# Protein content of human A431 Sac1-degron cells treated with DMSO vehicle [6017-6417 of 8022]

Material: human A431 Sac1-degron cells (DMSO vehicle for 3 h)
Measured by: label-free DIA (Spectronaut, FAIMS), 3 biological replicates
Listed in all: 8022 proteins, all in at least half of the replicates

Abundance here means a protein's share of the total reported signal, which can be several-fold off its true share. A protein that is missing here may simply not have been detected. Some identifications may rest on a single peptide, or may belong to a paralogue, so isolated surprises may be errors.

rank,gene,protein,share (ppm),found in
6017,NAB1,NGFI-A-binding protein 1,6,3/3
6018,CORO2B,Coronin-2B,6,3/3
6019,FASTKD1,"FAST kinase domain-containing protein 1, mitochondrial",6,3/3
6020,SLFN13,Schlafen family member 13,6,3/3
6021,MTERF1,"Transcription termination factor 1, mitochondrial",6,3/3
6022,DHRS9,Dehydrogenase/reductase SDR family member 9,6,3/3
6023,FANCD2,Fanconi anemia group D2 protein,6,3/3
6024,FHIP2A,FHF complex subunit HOOK interacting protein 2A,6,3/3
6025,SDHC,"Succinate dehydrogenase cytochrome b560 subunit, mitochondrial",6,3/3
6026,FAM76B,Protein FAM76B,5.9,3/3
6027,B3GAT3,Galactosylgalactosylxylosylprotein 3-beta-glucuronosyltransferase 3,5.9,3/3
6028,ZBTB8OS,Protein archease,5.9,3/3
6029,ALG9,"Alpha-1,2-mannosyltransferase ALG9",5.9,3/3
6030,SIRT1,NAD-dependent protein deacetylase sirtuin-1,5.9,3/3
6031,SYNJ2,Synaptojanin-2,5.9,3/3
6032,TRAPPC12,Trafficking protein particle complex subunit 12,5.9,3/3
6033,TGFBRAP1,Transforming growth factor-beta receptor-associated protein 1,5.9,3/3
6034,BORCS5,BLOC-1-related complex subunit 5,5.9,3/3
6035,LRRC8C,Volume-regulated anion channel subunit LRRC8C,5.9,3/3
6036,TRAPPC13,Trafficking protein particle complex subunit 13,5.9,3/3
6037,MGAT4B,"Alpha-1,3-mannosyl-glycoprotein 4-beta-N-acetylglucosaminyltransferase B",5.9,3/3
6038,RRN3,RNA polymerase I-specific transcription initiation factor RRN3,5.9,3/3
6039,FAM219A,Protein FAM219A,5.9,3/3
6040,SLC17A5,Sialin,5.9,3/3
6041,MNT,Max-binding protein MNT,5.9,3/3
6042,ENTPD5,Nucleoside diphosphate phosphatase ENTPD5,5.9,3/3
6043,HILPDA,Hypoxia-inducible lipid droplet-associated protein,5.9,3/3
6044,PFKFB3,"6-phosphofructo-2-kinase/fructose-2,6-bisphosphatase 3",5.9,3/3
6045,RABEP2,Rab GTPase-binding effector protein 2,5.9,3/3
6046,SLC23A2,Solute carrier family 23 member 2,5.9,3/3
6047,ULK3,Serine/threonine-protein kinase ULK3,5.8,3/3
6048,TMEM132A,Transmembrane protein 132A,5.8,3/3
6049,COMMD7,COMM domain-containing protein 7,5.8,3/3
6050,SATB2,DNA-binding protein SATB2,5.8,3/3
6051,DDHD2,Triacylglycerol hydrolase DDHD2,5.8,3/3
6052,HTR1D,5-hydroxytryptamine receptor 1D,5.8,3/3
6053,MYO5C,Unconventional myosin-Vc,5.8,3/3
6054,BLTP3A,Bridge-like lipid transfer protein family member 3A,5.8,3/3
6055,RGS20,Regulator of G-protein signaling 20,5.8,3/3
6056,VPS8,Vacuolar protein sorting-associated protein 8 homolog,5.8,3/3
6057,ZNF511,Zinc finger protein 511,5.8,3/3
6058,TSPOAP1,Peripheral-type benzodiazepine receptor-associated protein 1,5.8,3/3
6059,TSC22D2,TSC22 domain family protein 2,5.8,3/3
6060,DIS3L,DIS3-like exonuclease 1,5.8,3/3
6061,NT5C3B,7-methylguanosine phosphate-specific 5'-nucleotidase,5.8,3/3
6062,ENTPD6,Ectonucleoside triphosphate diphosphohydrolase 6,5.8,3/3
6063,ZNF335,Zinc finger protein 335,5.8,3/3
6064,VIPAS39,Spermatogenesis-defective protein 39 homolog,5.8,3/3
6065,TMEM256,Transmembrane protein 256,5.8,3/3
6066,DNAJB9,DnaJ homolog subfamily B member 9,5.8,3/3
6067,NBEAL1,Neurobeachin-like protein 1,5.8,3/3
6068,ING4,Inhibitor of growth protein 4,5.8,3/3
6069,NCOA6,Nuclear receptor coactivator 6,5.8,3/3
6070,PXDC1,PX domain-containing protein 1,5.8,3/3
6071,CCDC166,Coiled-coil domain-containing protein 166,5.8,3/3
6072,ANXA9,Annexin A9,5.8,3/3
6073,REEP4,Receptor expression-enhancing protein 4,5.8,3/3
6074,FOS,Protein c-Fos,5.8,3/3
6075,PATZ1,"POZ-, AT hook-, and zinc finger-containing protein 1",5.8,3/3
6076,TCF3,Transcription factor E2-alpha,5.8,3/3
6077,STK31,Serine/threonine-protein kinase 31,5.8,3/3
6078,MANEA,"Glycoprotein endo-alpha-1,2-mannosidase",5.8,3/3
6079,OSTM1,Osteopetrosis-associated transmembrane protein 1,5.8,3/3
6080,DVL3,Segment polarity protein dishevelled homolog DVL-3,5.8,3/3
6081,LYRM1,LYR motif-containing protein 1,5.8,3/3
6082,GPATCH11,G patch domain-containing protein 11,5.8,3/3
6083,PLEKHA4,Pleckstrin homology domain-containing family A member 4,5.8,3/3
6084,DNHD1,Dynein heavy chain domain-containing protein 1,5.8,3/3
6085,SCAP,Sterol regulatory element-binding protein cleavage-activating protein,5.7,3/3
6086,TLE5,TLE family member 5,5.7,3/3
6087,KIF21B,Kinesin-like protein KIF21B,5.7,2/3
6088,PWWP2B,PWWP domain-containing protein 2B,5.7,3/3
6089,BLOC1S5,Biogenesis of lysosome-related organelles complex 1 subunit 5,5.7,3/3
6090,KAT8,Histone acetyltransferase KAT8,5.7,3/3
6091,SNX7,Sorting nexin-7,5.7,3/3
6092,ZFYVE9,Zinc finger FYVE domain-containing protein 9,5.7,3/3
6093,WDR81,WD repeat-containing protein 81,5.7,3/3
6094,RAB4B,Ras-related protein Rab-4B,5.7,3/3
6095,CDT1,DNA replication factor Cdt1,5.7,3/3
6096,CHM,Rab proteins geranylgeranyltransferase component A 1,5.7,3/3
6097,USP1,Ubiquitin carboxyl-terminal hydrolase 1,5.7,3/3
6098,GNPTG,N-acetylglucosamine-1-phosphotransferase subunit gamma,5.7,3/3
6099,CDK18,Cyclin-dependent kinase 18,5.7,3/3
6100,PRMT7,Protein arginine N-methyltransferase 7,5.7,3/3
6101,INO80D,INO80 complex subunit D,5.7,3/3
6102,CDC26,Anaphase-promoting complex subunit CDC26,5.7,3/3
6103,PI4K2B,Phosphatidylinositol 4-kinase type 2-beta,5.7,3/3
6104,HPS3,BLOC-2 complex member HPS3,5.7,3/3
6105,RUNDC1,RUN domain-containing protein 1,5.7,3/3
6106,SETD7,Histone-lysine N-methyltransferase SETD7,5.7,3/3
6107,SNX14,Sorting nexin-14,5.7,3/3
6108,H2AX,Histone H2AX,5.7,3/3
6109,AKR1C1,Aldo-keto reductase family 1 member C1,5.7,3/3
6110,TAF13,Transcription initiation factor TFIID subunit 13,5.7,3/3
6111,MPDZ,Multiple PDZ domain protein,5.7,3/3
6112,ADAP1,Arf-GAP with dual PH domain-containing protein 1,5.7,3/3
6113,TAF6L,TAF6-like RNA polymerase II p300/CBP-associated factor-associated factor 65 kDa subunit 6L,5.7,3/3
6114,ARAF,Serine/threonine-protein kinase A-Raf,5.7,3/3
6115,SIKE1,Suppressor of IKBKE 1,5.7,3/3
6116,UBE2J2,Ubiquitin-conjugating enzyme E2 J2,5.7,3/3
6117,NFIB,Nuclear factor 1 B-type,5.6,3/3
6118,SLC25A44,Solute carrier family 25 member 44,5.6,3/3
6119,HAUS2,HAUS augmin-like complex subunit 2,5.6,3/3
6120,NOTCH3,Neurogenic locus notch homolog protein 3,5.6,3/3
6121,ZGPAT,Zinc finger CCCH-type with G patch domain-containing protein,5.6,3/3
6122,NPRL3,GATOR1 complex protein NPRL3,5.6,3/3
6123,ZDHHC21,Palmitoyltransferase ZDHHC21,5.6,3/3
6124,TMEM259,Membralin,5.6,3/3
6125,MOCS3,Adenylyltransferase and sulfurtransferase MOCS3,5.6,3/3
6126,COQ8A,"Atypical kinase COQ8A, mitochondrial",5.6,3/3
6127,ITGB1BP1,Integrin beta-1-binding protein 1,5.6,3/3
6128,B3GNT5,"Lactosylceramide 1,3-N-acetyl-beta-D-glucosaminyltransferase",5.6,3/3
6129,SIPA1,Signal-induced proliferation-associated protein 1,5.6,3/3
6130,PHPT1,14 kDa phosphohistidine phosphatase,5.6,3/3
6131,B4GALT4,"Beta-1,4-galactosyltransferase 4",5.6,3/3
6132,B3GNT2,"N-acetyllactosaminide beta-1,3-N-acetylglucosaminyltransferase 2",5.6,3/3
6133,ERVK3-1,Endogenous retrovirus group K3 member 1,5.6,3/3
6134,SDHAF3,"Succinate dehydrogenase assembly factor 3, mitochondrial",5.6,3/3
6135,B4GALT5,"Beta-1,4-galactosyltransferase 5",5.6,3/3
6136,PLA2G12A,Group XIIA secretory phospholipase A2,5.6,3/3
6137,RWDD4,RWD domain-containing protein 4,5.6,3/3
6138,AP4S1,AP-4 complex subunit sigma-1,5.6,3/3
6139,ENTPD2,Ectonucleoside triphosphate diphosphohydrolase 2,5.6,3/3
6140,RIPOR1,Rho family-interacting cell polarization regulator 1,5.6,3/3
6141,MTCL1,Microtubule cross-linking factor 1,5.6,3/3
6142,FADS3,Fatty acid desaturase 3,5.6,3/3
6143,ANGEL2,Protein angel homolog 2,5.6,3/3
6144,CCDC85C,Coiled-coil domain-containing protein 85C,5.6,3/3
6145,ZMYM1,Zinc finger MYM-type protein 1,5.6,3/3
6146,MSMO1,Methylsterol monooxygenase 1,5.6,3/3
6147,KLHL11,Kelch-like protein 11,5.6,3/3
6148,MBNL3,Muscleblind-like protein 3,5.6,3/3
6149,RBBP8,DNA endonuclease RBBP8,5.6,3/3
6150,STIM2,Stromal interaction molecule 2,5.6,3/3
6151,SRF,Serum response factor,5.6,3/3
6152,TLK1,Serine/threonine-protein kinase tousled-like 1,5.6,3/3
6153,MT-ATP8,ATP synthase F(0) complex subunit 8,5.6,3/3
6154,KANSL3,KAT8 regulatory NSL complex subunit 3,5.6,3/3
6155,UIMC1,BRCA1-A complex subunit RAP80,5.5,3/3
6156,NPEPL1,Probable aminopeptidase NPEPL1,5.5,3/3
6157,PIKFYVE,1-phosphatidylinositol 3-phosphate 5-kinase,5.5,3/3
6158,NCBP2AS2,Protein NCBP2AS2,5.5,3/3
6159,CEP20,Centrosomal protein 20,5.5,3/3
6160,PANK2,"Pantothenate kinase 2, mitochondrial",5.5,3/3
6161,ARAP1,"Arf-GAP with Rho-GAP domain, ANK repeat and PH domain-containing protein 1",5.5,3/3
6162,UBAC1,Ubiquitin-associated domain-containing protein 1,5.5,3/3
6163,RNF5,E3 ubiquitin-protein ligase RNF5,5.5,3/3
6164,MPI,Mannose-6-phosphate isomerase,5.5,3/3
6165,YIPF1,Protein YIPF1,5.5,3/3
6166,AMD1,S-adenosylmethionine decarboxylase proenzyme,5.5,3/3
6167,HSPBAP1,HSPB1-associated protein 1,5.5,3/3
6168,NGRN,Neugrin,5.5,3/3
6169,ZNF428,Zinc finger protein 428,5.5,3/3
6170,CMTM4,CKLF-like MARVEL transmembrane domain-containing protein 4,5.5,3/3
6171,TMBIM1,Protein lifeguard 3,5.5,3/3
6172,HDAC9,Histone deacetylase 9,5.5,3/3
6173,CTSS,Cathepsin S,5.4,3/3
6174,LY6K,Lymphocyte antigen 6K,5.4,3/3
6175,TBX21,T-box transcription factor TBX21,5.4,3/3
6176,CENPS,Centromere protein S,5.4,3/3
6177,KRIT1,Krev interaction trapped protein 1,5.4,3/3
6178,CBLC,E3 ubiquitin-protein ligase CBL-C,5.4,3/3
6179,CHEK1,Serine/threonine-protein kinase Chk1,5.4,3/3
6180,PIP4K2A,Phosphatidylinositol 5-phosphate 4-kinase type-2 alpha,5.4,3/3
6181,LRRC20,Leucine-rich repeat-containing protein 20,5.4,3/3
6182,ATP8B1,Phospholipid-transporting ATPase IC,5.4,3/3
6183,B3GALT6,"Beta-1,3-galactosyltransferase 6",5.4,3/3
6184,TMPPE,Transmembrane protein with metallophosphoesterase domain,5.4,3/3
6185,RPAP1,RNA polymerase II-associated protein 1,5.4,3/3
6186,ERCC4,DNA repair endonuclease XPF,5.4,3/3
6187,STARD3,StAR-related lipid transfer protein 3,5.4,3/3
6188,TDP2,Tyrosyl-DNA phosphodiesterase 2,5.4,3/3
6189,SSX2IP,Afadin- and alpha-actinin-binding protein,5.4,3/3
6190,WDR7,WD repeat-containing protein 7,5.4,3/3
6191,CCDC93,Coiled-coil domain-containing protein 93,5.4,3/3
6192,DUS1L,tRNA-dihydrouridine(16/17) synthase [NAD(P)(+)]-like,5.4,3/3
6193,TXNDC11,Thioredoxin domain-containing protein 11,5.4,3/3
6194,HDAC6,Protein deacetylase HDAC6,5.4,3/3
6195,CDC42SE2,CDC42 small effector protein 2,5.4,3/3
6196,ZFHX3,Zinc finger homeobox protein 3,5.3,3/3
6197,CSPP1,Centrosome and spindle pole-associated protein 1,5.3,3/3
6198,MTR,Methionine synthase,5.3,3/3
6199,TLCD3A,TLC domain-containing protein 3A,5.3,3/3
6200,CENPP,Centromere protein P,5.3,3/3
6201,GRK2,Beta-adrenergic receptor kinase 1,5.3,3/3
6202,RREB1,Ras-responsive element-binding protein 1,5.3,3/3
6203,CENPU,Centromere protein U,5.3,3/3
6204,RBKS,Ribokinase,5.3,3/3
6205,SLC20A2,Sodium-dependent phosphate transporter 2,5.3,3/3
6206,FCHO2,F-BAR domain only protein 2,5.3,3/3
6207,MAPKAPK2,MAP kinase-activated protein kinase 2,5.3,3/3
6208,TREX1,Three-prime repair exonuclease 1,5.3,3/3
6209,DVL2,Segment polarity protein dishevelled homolog DVL-2,5.3,3/3
6210,GALNS,N-acetylgalactosamine-6-sulfatase,5.3,3/3
6211,PRXL2B,Prostamide/prostaglandin F synthase,5.3,3/3
6212,CASP3,Caspase-3,5.3,3/3
6213,TANC2,Protein TANC2,5.3,3/3
6214,ALG6,"Dolichyl pyrophosphate Man9GlcNAc2 alpha-1,3-glucosyltransferase",5.3,3/3
6215,PARG,Poly(ADP-ribose) glycohydrolase,5.3,3/3
6216,LRP11,Low-density lipoprotein receptor-related protein 11,5.3,3/3
6217,TTC39B,Tetratricopeptide repeat protein 39B,5.3,3/3
6218,NDUFC2,NADH dehydrogenase [ubiquinone] 1 subunit C2,5.3,3/3
6219,SHB,SH2 domain-containing adapter protein B,5.3,3/3
6220,SAV1,Protein salvador homolog 1,5.2,3/3
6221,ATF3,Cyclic AMP-dependent transcription factor ATF-3,5.2,3/3
6222,ZNF316,Zinc finger protein 316,5.2,3/3
6223,C1orf50,Uncharacterized protein C1orf50,5.2,3/3
6224,PIP4P1,"Type 1 phosphatidylinositol 4,5-bisphosphate 4-phosphatase",5.2,3/3
6225,TTC5,Tetratricopeptide repeat protein 5,5.2,3/3
6226,BAZ2B,Bromodomain adjacent to zinc finger domain protein 2B,5.2,3/3
6227,LMTK2,Serine/threonine-protein kinase LMTK2,5.2,3/3
6228,NRDE2,Nuclear exosome regulator NRDE2,5.2,3/3
6229,PPP2CB,Serine/threonine-protein phosphatase 2A catalytic subunit beta isoform,5.2,3/3
6230,MTRES1,Mitochondrial transcription rescue factor 1,5.2,3/3
6231,ADCK1,AarF domain-containing protein kinase 1,5.2,3/3
6232,FKRP,Ribitol 5-phosphate transferase FKRP,5.2,3/3
6233,PLEKHA2,Pleckstrin homology domain-containing family A member 2,5.2,3/3
6234,RAB8B,Ras-related protein Rab-8B,5.2,3/3
6235,RIGI,Antiviral innate immune response receptor RIG-I,5.2,3/3
6236,NET1,Neuroepithelial cell-transforming gene 1 protein,5.2,3/3
6237,KDF1,Keratinocyte differentiation factor 1,5.2,3/3
6238,NR2C1,Nuclear receptor subfamily 2 group C member 1,5.2,3/3
6239,DDX19A,ATP-dependent RNA helicase DDX19A,5.2,3/3
6240,MRPL52,Large ribosomal subunit protein mL52,5.2,3/3
6241,DEGS1,Sphingolipid delta(4)-desaturase DES1,5.2,3/3
6242,OAS1,2'-5'-oligoadenylate synthase 1,5.2,3/3
6243,CYTH2,Cytohesin-2,5.2,3/3
6244,GABPB1,GA-binding protein subunit beta-1,5.2,3/3
6245,CCDC88A,Girdin,5.2,3/3
6246,CENPN,Centromere protein N,5.2,3/3
6247,ZMAT5,Zinc finger matrin-type protein 5,5.2,3/3
6248,RNF139,E3 ubiquitin-protein ligase RNF139,5.2,3/3
6249,LMBRD2,G-protein coupled receptor-associated protein LMBRD2,5.2,3/3
6250,DYNC2I2,Cytoplasmic dynein 2 intermediate chain 2,5.2,3/3
6251,VPS37B,Vacuolar protein sorting-associated protein 37B,5.1,3/3
6252,PDK2,"[Pyruvate dehydrogenase (acetyl-transferring)] kinase isozyme 2, mitochondrial",5.1,3/3
6253,ZNF8,Zinc finger protein 8,5.1,3/3
6254,NT5C1A,Cytosolic 5'-nucleotidase 1A,5.1,3/3
6255,LOXHD1,Lipoxygenase homology domain-containing protein 1,5.1,3/3
6256,SLC25A16,Solute carrier family 25 member 16,5.1,3/3
6257,NIPAL2,NIPA-like protein 2,5.1,3/3
6258,KMT2B,Histone-lysine N-methyltransferase 2B,5.1,3/3
6259,NHLRC2,NHL repeat-containing protein 2,5.1,3/3
6260,PAXX,Protein PAXX,5.1,3/3
6261,LCOR,Ligand-dependent corepressor,5.1,3/3
6262,PNKD,Probable thioesterase PNKD,5.1,3/3
6263,DROSHA,Ribonuclease 3,5.1,3/3
6264,RIN1,Ras and Rab interactor 1,5.1,3/3
6265,WDR73,Integrator complex assembly factor WDR73,5.1,3/3
6266,ANAPC16,Anaphase-promoting complex subunit 16,5.1,3/3
6267,PIMREG,Protein PIMREG,5.1,3/3
6268,AKAP10,"A-kinase anchor protein 10, mitochondrial",5.1,3/3
6269,SPICE1,Spindle and centriole-associated protein 1,5.1,3/3
6270,ABHD13,Protein ABHD13,5.1,3/3
6271,KLHL42,Kelch-like protein 42,5.1,3/3
6272,POMGNT2,"Protein O-linked-mannose beta-1,4-N-acetylglucosaminyltransferase 2",5.1,3/3
6273,BRD3,Bromodomain-containing protein 3,5.1,3/3
6274,KBTBD2,Kelch repeat and BTB domain-containing protein 2,5.1,3/3
6275,ERICH6B,Glutamate-rich protein 6B,5.1,3/3
6276,UBTD2,Ubiquitin domain-containing protein 2,5.1,3/3
6277,MASTL,Serine/threonine-protein kinase greatwall,5,3/3
6278,KAT6A,Histone acetyltransferase KAT6A,5,3/3
6279,PSMG4,Proteasome assembly chaperone 4,5,3/3
6280,RNF169,E3 ubiquitin-protein ligase RNF169,5,3/3
6281,OXR1,Oxidation resistance protein 1,5,3/3
6282,BCL7C,B-cell CLL/lymphoma 7 protein family member C,5,3/3
6283,TEAD4,Transcriptional enhancer factor TEF-3,5,3/3
6284,CAPN5,Calpain-5,5,3/3
6285,GLT8D1,Glycosyltransferase 8 domain-containing protein 1,5,3/3
6286,PGGT1B,Geranylgeranyl transferase type-1 subunit beta,5,3/3
6287,LIAS,"Lipoyl synthase, mitochondrial",5,3/3
6288,SOX7,Transcription factor SOX-7,5,3/3
6289,MRPS14,Small ribosomal subunit protein uS14m,5,3/3
6290,BLZF1,Golgin-45,5,3/3
6291,KCTD2,BTB/POZ domain-containing protein KCTD2,5,3/3
6292,RFX3,Transcription factor RFX3,5,3/3
6293,GET1,Guided entry of tail-anchored proteins factor 1,5,3/3
6294,HMGN3,High mobility group nucleosome-binding domain-containing protein 3,5,3/3
6295,GON7,EKC/KEOPS complex subunit GON7,5,3/3
6296,BAHD1,Bromo adjacent homology domain-containing 1 protein,5,3/3
6297,ZBED4,Zinc finger BED domain-containing protein 4,5,3/3
6298,ZBTB40,Zinc finger and BTB domain-containing protein 40,5,3/3
6299,CENPC,Centromere protein C,5,3/3
6300,TADA2A,Transcriptional adapter 2-alpha,5,3/3
6301,STPG3,Protein STPG3,5,3/3
6302,LPIN1,Phosphatidate phosphatase LPIN1,5,3/3
6303,ALAD,Delta-aminolevulinic acid dehydratase,5,3/3
6304,TMEM126B,"Complex I assembly factor TMEM126B, mitochondrial",5,3/3
6305,PKMYT1,Membrane-associated tyrosine- and threonine-specific cdc2-inhibitory kinase,5,3/3
6306,ATP7A,Copper-transporting ATPase 1,5,3/3
6307,BARD1,BRCA1-associated RING domain protein 1,5,3/3
6308,RUSC1,AP-4 complex accessory subunit RUSC1,5,3/3
6309,RIC1,Guanine nucleotide exchange factor subunit RIC1,5,3/3
6310,PDRG1,p53 and DNA damage-regulated protein 1,5,3/3
6311,SMAGP,Small cell adhesion glycoprotein,5,3/3
6312,SPATS2,Spermatogenesis-associated serine-rich protein 2,5,3/3
6313,APC,Adenomatous polyposis coli protein,5,3/3
6314,TFPT,TCF3 fusion partner,5,3/3
6315,WDR41,WD repeat-containing protein 41,5,3/3
6316,PACS1,Phosphofurin acidic cluster sorting protein 1,5,3/3
6317,CEP120,Centrosomal protein of 120 kDa,5,3/3
6318,CCDC43,Coiled-coil domain-containing protein 43,4.9,3/3
6319,MINDY3,Ubiquitin carboxyl-terminal hydrolase MINDY-3,4.9,3/3
6320,KLHL12,Kelch-like protein 12,4.9,3/3
6321,SCRN2,Secernin-2,4.9,3/3
6322,SLC25A28,Mitoferrin-2,4.9,3/3
6323,NR2C2AP,Nuclear receptor 2C2-associated protein,4.9,3/3
6324,NRIP1,Nuclear receptor-interacting protein 1,4.9,3/3
6325,CNEP1R1,Nuclear envelope phosphatase-regulatory subunit 1,4.9,3/3
6326,MLLT6,Protein AF-17,4.9,3/3
6327,NHS,Actin remodeling regulator NHS,4.9,3/3
6328,TSPYL4,Testis-specific Y-encoded-like protein 4,4.9,3/3
6329,SMYD3,Histone-lysine N-methyltransferase SMYD3,4.9,3/3
6330,CTDNEP1,CTD nuclear envelope phosphatase 1,4.9,3/3
6331,BOD1,Biorientation of chromosomes in cell division protein 1,4.9,3/3
6332,TGIF1,Homeobox protein TGIF1,4.9,3/3
6333,HBEGF,Proheparin-binding EGF-like growth factor,4.9,3/3
6334,PNPLA2,Patatin-like phospholipase domain-containing protein 2,4.9,3/3
6335,CEBPZOS,Protein CEBPZOS,4.9,3/3
6336,CHST11,Carbohydrate sulfotransferase 11,4.9,3/3
6337,GLIPR1,Glioma pathogenesis-related protein 1,4.9,3/3
6338,CRACR2A,EF-hand calcium-binding domain-containing protein 4B,4.9,3/3
6339,FANCG,Fanconi anemia group G protein,4.9,3/3
6340,KDM6A,Lysine-specific demethylase 6A,4.9,3/3
6341,IRF2,Interferon regulatory factor 2,4.9,3/3
6342,PYCARD,Apoptosis-associated speck-like protein containing a CARD,4.9,3/3
6343,ASF1A,Histone chaperone ASF1A,4.9,3/3
6344,THUMPD3,tRNA (guanine(6)-N(2))-methyltransferase THUMP3,4.8,3/3
6345,AGFG2,Arf-GAP domain and FG repeat-containing protein 2,4.8,3/3
6346,ABCD4,Lysosomal cobalamin transporter ABCD4,4.8,3/3
6347,RAVER2,Ribonucleoprotein PTB-binding 2,4.8,3/3
6348,CDK5,Cyclin-dependent kinase 5,4.8,3/3
6349,BRPF1,Peregrin,4.8,3/3
6350,CINP,Cyclin-dependent kinase 2-interacting protein,4.8,3/3
6351,BRF1,Transcription factor IIIB 90 kDa subunit,4.8,3/3
6352,ZNF888,Zinc finger protein 888,4.8,3/3
6353,SLC38A9,Neutral amino acid transporter 9,4.8,3/3
6354,SMIM13,Small integral membrane protein 13,4.8,3/3
6355,ASAP1,"Arf-GAP with SH3 domain, ANK repeat and PH domain-containing protein 1",4.8,3/3
6356,NFIX,Nuclear factor 1 X-type,4.8,3/3
6357,MBOAT2,Membrane-bound glycerophospholipid O-acyltransferase 2,4.8,3/3
6358,CKAP2,Cytoskeleton-associated protein 2,4.8,3/3
6359,DOCK1,Dedicator of cytokinesis protein 1,4.8,3/3
6360,DYNLT1,Dynein light chain Tctex-type 1,4.8,3/3
6361,SH3RF1,E3 ubiquitin-protein ligase SH3RF1,4.8,3/3
6362,GALNT10,Polypeptide N-acetylgalactosaminyltransferase 10,4.8,3/3
6363,SULT1A3/SULT1A4,Sulfotransferase 1A3,4.8,3/3
6364,EXOC6,Exocyst complex component 6,4.8,3/3
6365,GNA15,Guanine nucleotide-binding protein subunit alpha-15,4.8,3/3
6366,EPB41L4B,Band 4.1-like protein 4B,4.8,3/3
6367,NOCT,Nocturnin,4.8,3/3
6368,UPF3B,Regulator of nonsense transcripts 3B,4.7,3/3
6369,TMEM242,Transmembrane protein 242,4.7,3/3
6370,RBL1,Retinoblastoma-like protein 1,4.7,3/3
6371,KAT14,Cysteine-rich protein 2-binding protein,4.7,3/3
6372,ALMS1,Centrosome-associated protein ALMS1,4.7,3/3
6373,DNAJC21,DnaJ homolog subfamily C member 21,4.7,3/3
6374,KLF13,Krueppel-like factor 13,4.7,3/3
6375,PPM1B,Protein phosphatase 1B,4.7,3/3
6376,B9D1,B9 domain-containing protein 1,4.7,3/3
6377,HIF1A,Hypoxia-inducible factor 1-alpha,4.7,3/3
6378,SMYD4,Protein-lysine N-methyltransferase SMYD4,4.7,3/3
6379,CNOT4,CCR4-NOT transcription complex subunit 4,4.7,3/3
6380,CCNA2,Cyclin-A2,4.7,3/3
6381,TRIM39,E3 ubiquitin-protein ligase TRIM39,4.7,3/3
6382,RNF7,RING-box protein 2,4.7,3/3
6383,POMGNT1,"Protein O-linked-mannose beta-1,2-N-acetylglucosaminyltransferase 1",4.7,3/3
6384,ZNF668,Zinc finger protein 668,4.7,3/3
6385,R3HDM1,R3H domain-containing protein 1,4.7,3/3
6386,GTF2IRD1,General transcription factor II-I repeat domain-containing protein 1,4.7,3/3
6387,SLC25A29,Mitochondrial basic amino acids transporter,4.7,3/3
6388,COX11,"Cytochrome c oxidase assembly protein COX11, mitochondrial",4.7,3/3
6389,WDR54,WD repeat-containing protein 54,4.7,3/3
6390,ARHGEF39,Rho guanine nucleotide exchange factor 39,4.7,3/3
6391,EXT1,Exostosin-1,4.7,3/3
6392,PIK3CA,"Phosphatidylinositol 4,5-bisphosphate 3-kinase catalytic subunit alpha isoform",4.7,3/3
6393,RFWD3,E3 ubiquitin-protein ligase RFWD3,4.6,3/3
6394,RIMOC1,RAB7A-interacting MON1-CCZ1 complex subunit 1,4.6,3/3
6395,MTRF1L,"Peptide chain release factor 1-like, mitochondrial",4.6,3/3
6396,WDR90,WD repeat-containing protein 90,4.6,3/3
6397,AGGF1,Angiogenic factor with G patch and FHA domains 1,4.6,3/3
6398,ATP9A,Probable phospholipid-transporting ATPase IIA,4.6,3/3
6399,ZNF800,Zinc finger protein 800,4.6,3/3
6400,TXNDC15,Thioredoxin domain-containing protein 15,4.6,3/3
6401,OSBPL5,Oxysterol-binding protein-related protein 5,4.6,3/3
6402,SRSF8,Serine/arginine-rich splicing factor 8,4.6,3/3
6403,PIK3R2,Phosphatidylinositol 3-kinase regulatory subunit beta,4.6,3/3
6404,PRR5,Proline-rich protein 5,4.6,3/3
6405,ZNF292,Zinc finger protein 292,4.6,3/3
6406,GDAP1,Ganglioside-induced differentiation-associated protein 1,4.6,3/3
6407,ELF2,ETS-related transcription factor Elf-2,4.6,3/3
6408,CHPF2,Chondroitin sulfate glucuronyltransferase,4.6,3/3
6409,MCFD2,Multiple coagulation factor deficiency protein 2,4.6,3/3
6410,RPAIN,RPA-interacting protein,4.6,3/3
6411,MRPL32,Large ribosomal subunit protein bL32m,4.6,3/3
6412,PEX7,Peroxisomal targeting signal 2 receptor,4.6,3/3
6413,EEF1AKMT4,EEF1A lysine methyltransferase 4,4.6,3/3
6414,COQ10B,"Coenzyme Q-binding protein COQ10 homolog B, mitochondrial",4.6,3/3
6415,EFNA1,Ephrin-A1,4.6,3/3
6416,VPS54,Vacuolar protein sorting-associated protein 54,4.6,3/3
6417,MRPL36,Large ribosomal subunit protein bL36m,4.6,3/3